## pgam2, Phosphoglycerate mutase, Danio rerio

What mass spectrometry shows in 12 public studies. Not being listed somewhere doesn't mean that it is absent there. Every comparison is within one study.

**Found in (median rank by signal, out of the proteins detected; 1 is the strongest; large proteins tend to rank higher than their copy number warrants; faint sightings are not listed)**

- ventricle [rank 100 of 5000 (1 study)]
- atrium [rank 150 of 5300 (1 study)]
- heart [rank 120 of 1200 (1 study)]
- heart ventricle [rank 81 of 440 (1 study)]
- heart atrium [rank 140 of 830 (1 study)]
- larval trunk [rank 420 of 5700 (1 study)]
- embryo [rank 280 of 1500 (1 study)]
- gastrointestinal tract [rank 440 of 1700 (1 study)]
- eye [rank 720 of 2700 (1 study)]
- liver [rank 1000 of 3000 (2 studies, 250 to 1800)]
- testis [rank 640 of 1100 (1 study)]
- sperm [rank 2400 of 4700 (1 study)]

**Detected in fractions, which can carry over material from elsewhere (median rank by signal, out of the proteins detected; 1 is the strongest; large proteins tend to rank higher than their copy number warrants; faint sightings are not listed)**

- skeletal muscle, mitochondria [rank 280 of 1100 (1 study)]

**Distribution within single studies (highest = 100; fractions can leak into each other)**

- fractions of heart ventricle: whole 100, half-decellularized extracellular matrix 34, decellularized extracellular matrix 28